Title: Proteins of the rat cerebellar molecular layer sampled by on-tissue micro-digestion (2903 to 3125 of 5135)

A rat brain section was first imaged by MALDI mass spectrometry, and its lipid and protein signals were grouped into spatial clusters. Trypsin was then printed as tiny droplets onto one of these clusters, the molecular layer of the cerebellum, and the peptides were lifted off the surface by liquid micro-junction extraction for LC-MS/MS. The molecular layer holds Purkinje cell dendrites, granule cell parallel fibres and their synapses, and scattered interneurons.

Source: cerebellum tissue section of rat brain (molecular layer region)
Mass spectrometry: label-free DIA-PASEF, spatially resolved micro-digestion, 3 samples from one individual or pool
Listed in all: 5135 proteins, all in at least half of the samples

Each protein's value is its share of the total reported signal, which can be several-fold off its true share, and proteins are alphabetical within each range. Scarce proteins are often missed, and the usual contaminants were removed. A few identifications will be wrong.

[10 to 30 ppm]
Gene,Protein
Abca5,Cholesterol transporter ABCA5
Abhd6,Monoacylglycerol lipase ABHD6
Acbd5,Acyl-CoA-binding domain-containing protein 5
Adrm1,Proteasomal ubiquitin receptor ADRM1
Akap7,A-kinase anchor protein 7 isoforms delta and gamma
Alad,Delta-aminolevulinic acid dehydratase
Anxa4,Annexin A4
Aplp2,Amyloid beta precursor like protein 2
Armcx3,Armadillo repeat-containing X-linked protein 3
Arpp19,cAMP-regulated phosphoprotein 19
Asic1,Acid-sensing ion channel 1
Atcay,Caytaxin
Babam1,BRISC and BRCA1-A complex member 1
Bcat2,"Branched-chain-amino-acid aminotransferase, mitochondrial"
Bcr,Breakpoint cluster region protein
Bsdc1,BSD domain containing 1
Bzw2,eIF5-mimic protein 1
C1h15orf40,"Similar to human chromosome 15 open reading frame 40, pseudogene 2"
C20h6orf136,Uncharacterized protein RGD1302996
Calcoco1,Calcium-binding and coiled-coil domain-containing protein 1
Carmil1,Capping protein regulator and myosin 1 linker 1
Cbx5,"Chromobox homolog 5 (Drosophila HP1a) (Predicted), isoform CRA_a"
Ccdc127,Coiled-coil domain-containing protein 127
Ccdc43,Coiled-coil domain-containing protein 43
Cd200,OX-2 membrane glycoprotein
Cdc42ep2,Cdc42 effector protein 2
Cdh13,Cadherin-13
Cds2,Phosphatidate cytidylyltransferase 2
Cfap36,Cilia- and flagella-associated protein 36
Cfb,Complement factor B
Chmp2a,Charged multivesicular body protein 2A
Chtopl1,RCG29880
Clpb,Mitochondrial disaggregase
Cmpk2,"UMP-CMP kinase 2, mitochondrial"
Cnnm2,Metal transporter CNNM2
Cnot1,CCR4-NOT transcription complex subunit 1
Cnot2,"CCR4-NOT transcription complex, subunit 2"
Commd10,COMM domain containing 10
Commd3,COMM domain-containing protein 3
Copg1,Coatomer subunit gamma-1
Coq9,"Ubiquinone biosynthesis protein COQ9, mitochondrial"
Cryzl1,Crystallin zeta like 1
Cspg5,Chondroitin sulfate proteoglycan 5
Ctdp1,RNA polymerase II subunit A C-terminal domain phosphatase
Cul4a,Cullin-4A
Dars2,"Aspartate--tRNA ligase, mitochondrial"
Dazap1,DAZ-associated protein 1
Dcaf7,DDB1- and CUL4-associated factor 7
Dmwd,"DM1 locus, WD repeat containing"
Dnajb6,DnaJ homolog subfamily B member 6
Dnph1,5-hydroxymethyl-dUMP N-hydrolase
Dock1,"RCG47974, isoform CRA_e"
Drap1,Dr1-associated corepressor
Eea1,Early endosome antigen 1
Efr3a,EFR3 homolog A
Ehhadh,Peroxisomal bifunctional enzyme
Eif3e,Eukaryotic translation initiation factor 3 subunit E
Eif3i,Eukaryotic translation initiation factor 3 subunit I
Eif4a3,Eukaryotic initiation factor 4A-III
Elp2,Elongator complex protein 2
Ermp1,Endoplasmic reticulum metallopeptidase 1
Ero1a,ERO1-like protein alpha
Etl4,Enhancer trap locus 4
Ezr,Ezrin
Fam185a,"Family with sequence similarity 185, member A"
Fez1,Fasciculation and elongation protein zeta-1
Fhl1,Four and a half LIM domains protein 1
Fignl1,Fidgetin-like protein 1
Fip1l1,Pre-mRNA 3'-end-processing factor FIP1
Fmn2,Formin 2
Fnta,Protein farnesyltransferase/geranylgeranyltransferase type-1 subunit alpha
Frmd8,FERM domain-containing protein 8
Fxr2,FMR1 autosomal homolog 2
G6pc1,Proteasome activator complex subunit 3
Galnt17,Polypeptide N-acetylgalactosaminyltransferase
Gamt,Guanidinoacetate N-methyltransferase
Gapdhs,"Glyceraldehyde-3-phosphate dehydrogenase, testis-specific"
Garnl3,GTPase activating Rap/RanGAP domain-like 3
Get4,Sad1 and UNC84 domain containing 1
Gga3,ADP-ribosylation factor-binding protein GGA3
Gosr2,Golgi SNAP receptor complex member 2
Grsf1,G-rich sequence factor 1
Hdgfl3,Hepatoma-derived growth factor-related protein 3
Hdhd2,Haloacid dehalogenase-like hydrolase domain-containing protein 2
Hectd3,E3 ubiquitin-protein ligase HECTD3
Hexb,Beta-hexosaminidase subunit beta
Hspg2,Basement membrane-specific heparan sulfate proteoglycan core protein
Iba57,"Iron-sulfur cluster assembly factor IBA57, mitochondrial"
Igsf21,Immunoglobulin superfamily member 21
Ilk,Scaffold protein ILK
Ipcef1,Interactor protein for cytohesin exchange factors 1
Ipo4,"Importin 4 (Predicted), isoform CRA_b"
Iqgap2,IQ motif containing GTPase activating protein 2
Irf2bpl,Probable E3 ubiquitin-protein ligase IRF2BPL
Isy1,Pre-mRNA-splicing factor ISY1 homolog
Itch,E3 ubiquitin-protein ligase
Itgb1,Integrin beta-1
Itprid2,ITPR interacting domain containing 2
Jpt1,Jupiter microtubule associated homolog 1
Kcna2,Potassium voltage-gated channel subfamily A member 2
Kcnt1,Potassium channel subfamily T member 1
Lama1,Basement membrane-specific heparan sulfate proteoglycan core protein
Lamp1,Lysosome-associated membrane glycoprotein 1
Lrch1,Leucine rich repeats and calponin homology domain containing 1
Lyrm9,LYR motif-containing protein 9
Map4k4,
Mapkapk2,non-specific serine/threonine protein kinase
Mblac2,Acyl-coenzyme A thioesterase MBLAC2
Mlycd,"Malonyl-CoA decarboxylase, mitochondrial"
Mrpl16,Large ribosomal subunit protein uL16m
Mtres1,Mitochondrial transcription rescue factor 1
Myo1b,Unconventional myosin-Ib
Ncbp1,Nuclear cap-binding protein subunit 1
Ncbp2as2,NCBP2 antisense 2 (head to head)
Ncoa7,Nuclear receptor coactivator 7
Nit1,Deaminated glutathione amidase
Nkiras1,NFKB inhibitor interacting Ras-like 1
Nptxr,Neuronal pentraxin receptor
Nt5c3a,5'-nucleotidase
Nt5dc2,5'-nucleotidase domain-containing protein 2
Ntm,Neurotrimin
Nucks1,Nuclear ubiquitous casein and cyclin-dependent kinase substrate 1
Nup88,Nuclear pore complex protein Nup88
Ocrl,Inositol polyphosphate 5-phosphatase OCRL
Ophn1,Oligophrenin-1
Oxsm,"3-oxoacyl-[acyl-carrier-protein] synthase, mitochondrial"
P33monox,Putative monooxygenase p33MONOX
Pabpn1,Polyadenylate-binding protein 2
Pars2,"Probable proline--tRNA ligase, mitochondrial"
Pdcd6,Programmed cell death protein 6
Pde4d,"3',5'-cyclic-AMP phosphodiesterase 4D"
Pdp1,"[Pyruvate dehydrogenase [acetyl-transferring]]-phosphatase 1, mitochondrial"
Pdpr,"Pyruvate dehydrogenase phosphatase regulatory subunit, mitochondrial"
Pfkfb2,"6-phosphofructo-2-kinase/fructose-2,6-bisphosphatase 2"
Pgm2l1,"RCG40012, isoform CRA_a"
Phactr1,Phosphatase and actin regulator 1
Phaf1,Phagosome assembly factor 1
Pitpnb,Phosphatidylinositol transfer protein beta isoform
Pitpnm3,Membrane-associated phosphatidylinositol transfer protein 3
Plekhf1,Pleckstrin homology domain-containing family F member 1
Plekhm2,Pleckstrin homology domain-containing family M member 2
Pnpt1,"Polyribonucleotide nucleotidyltransferase 1, mitochondrial"
Polr2a,DNA-directed RNA polymerase subunit
Ppp1r8,Nuclear inhibitor of protein phosphatase 1
Ppp2r2d,Serine/threonine-protein phosphatase 2A 55 kDa regulatory subunit B delta isoform
Ppp2r5a,Serine/threonine-protein phosphatase 2A 56 kDa regulatory subunit
Prkg2,cGMP-dependent protein kinase 2
Prrc2c,Proline-rich coiled-coil 2C
Prrt3,"Similar to RIKEN cDNA B230206N24 (Predicted), isoform CRA_a"
Prtfdc1,Phosphoribosyl transferase domain containing 1
Pten,"Phosphatidylinositol 3,4,5-trisphosphate 3-phosphatase and dual-specificity protein phosphatase PTEN"
Ptges3,Prostaglandin E synthase 3
Ptk2,Focal adhesion kinase 1
Ptpre,Receptor-type tyrosine-protein phosphatase epsilon
Ptrhd1,peptidyl-tRNA hydrolase
Qng1,Queuosine 5'-phosphate N-glycosylase/hydrolase
R3hdm1,R3H domain containing 1
Rab27a,Ras-related protein Rab-27A
Rab28,Ras-related protein Rab-28
Rab2b,small monomeric GTPase
Rab9a,Ras-related protein Rab-9A
Rabep2,Rab GTPase-binding effector protein 2
Rad21,RAD21 homolog (S. pombe)
Ralgapb,Ral GTPase-activating protein subunit beta
Rapgef2,Rap guanine nucleotide exchange factor 2
Rasgrf2,Ras-specific guanine nucleotide-releasing factor 2
Rbfox3,RNA binding protein fox-1 homolog
Rbm22,Pre-mRNA-splicing factor RBM22
Rbm26,RNA-binding protein 26
Retsat,"All-trans-retinol 13,14-reductase"
Rfk,Riboflavin kinase
Rims3,Regulating synaptic membrane exocytosis protein 3
Rnf40,E3 ubiquitin-protein ligase BRE1B
Rps6ka3,non-specific serine/threonine protein kinase
Rps6ka5,Ribosomal protein S6 kinase
Rps6kb1,Ribosomal protein S6 kinase beta-1
Rwdd1,RWD domain-containing protein 1
Sars2,"Serine--tRNA ligase, mitochondrial"
Sash1,SAM and SH3 domain containing 1
Scg5,Neuroendocrine protein 7B2
Selenof,Selenoprotein F
Serpinc1,
Sestd1,SEC14 domain and spectrin repeat-containing protein 1
Sgsm1,Small G protein signaling modulator 1
Sh3bgrl2,SH3 domain-binding glutamic acid-rich-like protein
Shtn1,Shootin-1
Sirt3,Sirtuin 3
Slain2,"SLAIN motif family, member 2"
Slc25a10,Mitochondrial dicarboxylate carrier
Slc39a10,Solute carrier family 39 member 10
Slc9a7,Sodium/hydrogen exchanger
Slirp,"SRA stem-loop-interacting RNA-binding protein, mitochondrial"
Snrnp70,U1 small nuclear ribonucleoprotein 70 kDa
Sorbs2,Sorbin and SH3 domain-containing protein 2
Sorbs3,Vinexin
Sord,Sorbitol dehydrogenase
Sort1,Sortilin
Spry3,RCG55980
Spta1,"Spectrin alpha chain, erythrocytic 1"
Srprb,Signal recognition particle receptor subunit beta
Ssr4,Translocon-associated protein subunit delta
Stx17,Syntaxin-17
Syt5,Synaptotagmin-5
Taco1,Translational activator of cytochrome c oxidase 1
Tbc1d15,TBC1 domain family member 15
Tbc1d9b,TBC1 domain family member 9B
Tcof1,Treacle ribosome biogenesis factor 1
Tdrkh,Tudor and KH domain-containing protein
Timm44,Mitochondrial import inner membrane translocase subunit TIM44
Tmco1,Calcium load-activated calcium channel
Tnks1bp1,Tankyrase 1 binding protein 1
Tprg1l,Tumor protein p63-regulated gene 1-like protein
Trappc12,Trafficking protein particle complex subunit 12
Txnrd2,"Thioredoxin reductase 2, mitochondrial"
Uck1,Uridine-cytidine kinase
Utrn,Utrophin
Vmp1,Vacuole membrane protein 1
Vps37b,"Vacuolar protein sorting 37B (Yeast) (Predicted), isoform CRA_b"
Vps4b,vesicle-fusing ATPase
Vwa5a,von Willebrand factor A domain-containing protein 5A
Wdr91,WD repeat-containing protein 91
Wrnip1,ATPase WRNIP1
Zdhhc17,Palmitoyltransferase ZDHHC17